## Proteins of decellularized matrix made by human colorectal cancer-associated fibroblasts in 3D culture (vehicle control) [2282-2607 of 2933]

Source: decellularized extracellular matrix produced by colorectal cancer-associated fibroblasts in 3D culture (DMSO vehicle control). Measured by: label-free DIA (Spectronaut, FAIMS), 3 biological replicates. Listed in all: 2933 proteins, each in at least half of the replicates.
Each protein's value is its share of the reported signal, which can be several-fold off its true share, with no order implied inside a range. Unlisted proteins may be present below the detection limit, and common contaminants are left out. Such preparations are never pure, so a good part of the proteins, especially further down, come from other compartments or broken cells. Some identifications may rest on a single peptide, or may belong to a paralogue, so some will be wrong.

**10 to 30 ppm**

- AARS1
- AASS
- ABCC4
- ACAA1
- ACAD10
- ADAMTS4
- ADH1B/ADH1A
- AKAP8
- AKR1C3
- ALOXE3
- AP1G1
- APEH
- APEX1
- ARHGAP1
- ATP6V1H
- ATRX
- AURKB
- BAG6
- BCAP29
- BOK
- BZW1
- C1QTNF5
- CA12
- CALR
- CAMSAP2
- CAP1
- CARHSP1
- CARM1
- CD151
- CDKN2AIP
- CENPC
- CMTR1
- CTTN
- CUL3
- CYP51A1
- DIP2A
- DNAAF5
- DNM1L
- DOCK6
- DYNC1LI1
- DYNC1LI2
- ECHS1
- EEF2K
- EFL1
- EIF4H
- ELAC2
- ELP2
- EPB41L1
- EPHA2
- EXD2
- EZR
- FJX1
- FMR1
- FRMD4A
- FYCO1
- GDF6
- GGCT
- GGH
- GREM1
- GSK3A
- GTPBP1
- HSPH1
- IDH3A
- INF2
- KCTD18
- KCTD21
- KIF1C
- KLC1
- LAMA1
- LAMA2
- LAMP2
- LASP1
- LIMS2
- LPXN
- LRRC47
- MARK2
- METAP2
- MGP
- MON2
- MRPL35
- MRPS16
- MRPS7
- MSH2
- MT-ND4
- MTCL2
- NACA
- NBAS
- NCKAP1
- NDUFB10
- NEGR1
- NEU1
- NIBAN1
- NUFIP2
- ODR4
- PAICS
- PAK2
- PARD3
- PDCD4
- PDIA4
- PDIA5
- PDP1
- PFKFB3
- PHF14
- PHLDB1
- PIP4P1
- PIP4P2
- PISD
- PKP1
- PLD3
- PLOD2
- PLXNA1
- PNP
- POC5
- POLDIP2
- PPM1B/PPM1A
- PPP4C
- PSMB5
- PSMD14
- PSME4
- PTGES2
- PXN
- RAB11FIP2
- RAB3GAP1
- RAB43
- RALA
- RBM8A
- RBMS2
- RCC2
- RELA
- RPTOR
- RRP7A
- RTCA
- S100A10
- SCAMP3
- SCARA3
- SCP2
- SLC3A2
- SMARCC2/SMARCC1
- SMARCE1
- SNRPB2
- SPATA20
- SRP54
- STAT6
- STIP1
- TANC1
- TCF12
- TMCO3
- TMEM131
- TNKS1BP1
- TOLLIP
- TOR3A
- TPD52L2
- TRO
- TSKU
- TYW3
- UBR1
- VIPAS39
- VPS26A
- VPS35L
- VPS53
- WASHC4
- WDR13
- XPNPEP1
- XPO7
- XPOT
- YTHDC1
- ZNF384
- ZNFX1

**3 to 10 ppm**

- AAK1
- ABCB6
- ACAD8
- ACOT7
- ADAMTS15
- ADCY9
- AGPAT3
- AHDC1
- AIP
- AMY1B/AMY1C/AMY1A
- ANGPTL4
- AP1S1
- AP2B1
- APPL1
- ARHGDIA
- ARHGEF1
- ARID1B
- ARMC9
- ASAH1
- BAG3
- BTAF1
- C1QTNF6
- CEP128
- CFAP97
- CHD8
- CHID1
- CIAO1
- CNN2
- COQ8B
- CORO1A
- COTL1
- CPA4
- CPM
- CSRP1
- CUL2
- CWC22
- CYP2S1
- DDX60
- DNAJB11
- DNPH1
- DPP7
- ECPAS
- ESD
- ETF1
- FBXW8
- FKBP4
- GAS6
- GLB1
- GLIPR1
- GNA11
- GNAZ
- GNPAT
- GOLGA2
- GOT2
- GPD1L
- GPR180
- GPS1
- GTF3C5
- HAPLN3
- HERC4
- HGH1
- HIBCH
- HINT1
- HLTF
- HMGCL
- HSPA12A
- ICMT
- IFT140
- IFT172
- IGFBP7
- INPP5K
- INTS5
- ITGA11
- KYNU
- LANCL1
- LAP3
- LLPH
- LPCAT2
- LPP
- LRRC14
- MAGEC2
- MAP2K2
- MAP2K7
- METRN
- METTL13
- MMAB
- MRPL28
- MTX2
- MYD88
- NF1
- NFKB2
- NKRF
- NOC4L
- NR2F2
- NRTN
- OASL
- PANK4
- PDS5A
- PGAM1
- PHKB
- PHLDA3
- PKN2
- PPA1
- PPP4R1
- PRKACA
- PSMA2
- PSMB2
- PSMB3
- PSMB7
- PSME1
- RAB22A
- RANBP2
- RASA3
- RBM6
- RHOBTB3
- RRP1B
- RTN3
- SART3
- SAV1
- SEMG1
- SF3A1
- SF3B4
- SH3BP4
- SLC25A15
- SMURF2
- SNX27
- SPEN
- SRCAP
- STAG2
- STOML1
- SUMF2
- TFB2M
- TIMM50
- TMEM106B
- TNPO1
- TNPO3
- TNRC6B
- TOMM34
- TPR
- TRAM2
- TRIM25
- TRIM38
- TSC2
- UBXN1
- UFM1
- UGGT1
- UROD
- USP14
- USP6NL
- UTP20
- VPS11
- WAPL
- WDR81
- WIZ
- XAB2
- YWHAH
- ZMYND11
- ZNF638